# G3BP1 proximity proteome in mouse 17Cl1 fibroblasts at the stress granule peak of Semliki Forest virus versus mouse hepatitis virus infection

Mouse 17Cl1 fibroblasts stably expressing G3BP1 fused to APEX2 and GFP were infected with Semliki Forest virus (SFV, an alphavirus) or mouse hepatitis virus (MHV, a coronavirus). G3BP1 is a core stress granule protein. APEX2 is an engineered peroxidase that, given biotin phenol and a one-minute pulse of hydrogen peroxide, biotinylates proteins within roughly 20 nanometres; these were captured on streptavidin beads. Labeling was done when stress granules peak for each virus, 5 h after SFV and 8 h after MHV infection.

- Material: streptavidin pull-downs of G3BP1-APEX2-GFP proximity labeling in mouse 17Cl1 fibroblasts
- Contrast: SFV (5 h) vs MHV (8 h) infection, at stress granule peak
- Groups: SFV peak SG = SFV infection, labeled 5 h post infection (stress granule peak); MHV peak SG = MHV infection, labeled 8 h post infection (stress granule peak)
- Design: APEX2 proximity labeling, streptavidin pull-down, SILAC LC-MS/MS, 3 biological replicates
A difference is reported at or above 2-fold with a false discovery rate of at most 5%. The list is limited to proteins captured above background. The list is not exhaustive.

Of 1982 proteins compared, 4 were higher and 2 lower in “SFV peak SG” than in “MHV peak SG”.

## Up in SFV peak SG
Symbol	Protein id	Name	Fold	Consistent replicates
Hnrnpa0	Q9CX86	Heterogeneous nuclear ribonucleoprotein A0	3.2×	3/3
Hnrnpa2b1	O88569	Heterogeneous nuclear ribonucleoproteins A2/B1	3.2×	3/3
Hnrnpab	Q99020	Heterogeneous nuclear ribonucleoprotein A/B	2.5×	3/3
Hnrnpk	B2M1R6	Heterogeneous nuclear ribonucleoprotein K	2.4×	3/3

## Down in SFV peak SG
Symbol	Protein id	Name	Fold	Consistent replicates
Itgav	P43406	Integrin alpha-V	2.1×	3/3
Srprb	P47758	Signal recognition particle receptor subunit beta	2.1×	3/3

Proteins higher near G3BP1 in SFV-infected cells are all hnRNP A/B-family and hnRNP K RNA-binding proteins. The lower side is type I collagen chains, procollagen C-endopeptidase enhancer, integrin alpha-V and SRP receptor beta, which are secretory-pathway or surface proteins unlikely to sit next to cytoplasmic G3BP1, so their differences may reflect background capture or altered host protein synthesis rather than granule content. The two viruses are compared at different times after infection.